Metabolites detected in stool of people with colorectal cancer before treatment

Stool was collected from people diagnosed with colorectal cancer at different sites along the colon and rectum, before any anti-cancer treatment. Metabolites were extracted with a methanol–water–acetonitrile mixture and measured by untargeted liquid chromatography–mass spectrometry in positive and negative ion modes. Faecal metabolites reflect diet, host secretions and the activity of the gut microbiota.

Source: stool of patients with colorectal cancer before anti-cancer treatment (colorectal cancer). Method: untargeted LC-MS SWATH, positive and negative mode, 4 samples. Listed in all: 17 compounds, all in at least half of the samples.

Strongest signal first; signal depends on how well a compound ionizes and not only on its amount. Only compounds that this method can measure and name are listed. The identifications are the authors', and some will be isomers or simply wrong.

Oleic acid; Glutamic acid; Urocanic acid; N-Acetylglutamic acid; Uracil; 2-Oxindole; Proline; Tyrosine; Undecanedioic acid; Deoxyinosine; 2-Phenylbutyric acid; Benzoic acid; Indole-3-acetic acid.
Glycochenodeoxycholic acid; FA 20:3; Isoleukotoxin diol; 1-Methyluric acid.

Oleic acid gives the strongest signal, followed by glutamic acid and urocanic acid, a histidine breakdown product. Tumours in this group range from ascending colon to rectum, so individual profiles may differ considerably.